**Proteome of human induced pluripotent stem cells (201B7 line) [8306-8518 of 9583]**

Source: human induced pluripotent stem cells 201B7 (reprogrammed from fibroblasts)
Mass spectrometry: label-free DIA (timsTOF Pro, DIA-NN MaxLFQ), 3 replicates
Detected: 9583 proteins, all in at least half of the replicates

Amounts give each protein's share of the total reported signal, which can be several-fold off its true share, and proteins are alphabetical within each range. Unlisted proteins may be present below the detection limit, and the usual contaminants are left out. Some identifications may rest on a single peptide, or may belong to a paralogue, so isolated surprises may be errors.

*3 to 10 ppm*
ABCA3
ABCG2
ABITRAM
ACYP2
ADA2
ADAMTS7
ADCY3
AKT3
ALDH1L2
ANO1
ARL5A
ARNT2
ARR3
ARRDC1
ASTN1
ATF1
ATG10
ATP11B
ATP7B
B3GALT1
B3GNTL1
B4GALNT3
B9D1
BANP
BBS4
BGN
BICRAL
BMAL1
BRWD3
BTBD10
BTN2A1
CARD10
CASP10
CCDC167
CCDC18
CCP110
CDT1
CELSR3
CHAD
CHST4
CIC
CLRN2
COMMD2
CSMD3
CSPG4
CST3
CTNNBIP1
CTNND2
CUX1
DAB2
DCAF4
DCBLD1
DEF6
DET1
DGCR2
DNAJA4
DPF1
ELF1
EMB
ESCO2
F2R
FAM114A1
FAM168B
FAM83B
FCHSD2
FITM2
GAL3ST1
GAS6
GPA33
GPAM
GPR180
GSTA4
GTF2A2
GTF3A
GUCY1B2
GZF1
IFI35
IGSF3
ITGA1
JAM2
KCNJ15
KCNK6
KIAA1586
KLF3
LAGE3
LAMB4
LIN7B
MAFF
MAGEL2
MAGI3
MAP3K2
MAP3K3
MARK4
MBTPS2
MCF2L
MINDY1
MLKL
MLX
MOSPD1
MRPL52
MTG2
MYH7B
NCOA1
NDST4
NFKBIL1
NPR1
NRXN1
OFD1
OSCP1
OVOL2
PCBP4
PCDHAC2
PCDHB2
PCGF3
PCNT
PCSK7
PFKFB2
PHLDA3
PIGB
PLEKHA4
PLEKHH1
PLEKHH3
PNPLA7
PNPLA8
POLM
POMT1
PPIP5K1
PPTC7
PRKCQ
PRTG
PTPN5
PYROXD1
RAB29
RAB3C
RAD51D
RBL1
RDH10
RHOQ
RINL
RNF187
RPH3AL
RPS6KA4
SAMD12
SANBR
SCYL3
SENP5
SERINC3
SGPP1
SH2D4A
SIRT2
SIX3
SLC22A17
SLC25A15
SLC25A36
SLC35B4
SLC43A1
SLC47A2
SLC66A3
SLC7A2
SLC7A6
SOX6
SRR
STK17B
STRADB
SVIP
SYK
SYS1
SYTL1
TACC1
TASP1
TCEAL2
TFDP2
TMCC1
TMEM132B
TMEM186
TMEM212
TMEM231
TNFAIP8
TNK1
TNS2
TRAF5
TRIM37
TSPYL2
TTC7A
TTYH1
UBXN8
USP35
USP38
VAV3
VIT
VPS54
WASHC2C
WFDC2
YIPF3
YOD1
ZBTB45
ZCCHC7
ZDBF2
ZDHHC6
ZNF148
ZNF251
ZNF320
ZNF334
ZNF420
ZNF517
ZNF521
ZNF525
ZNF595
ZNF620
ZNF660
ZNF697
ZNF85
ZNFX1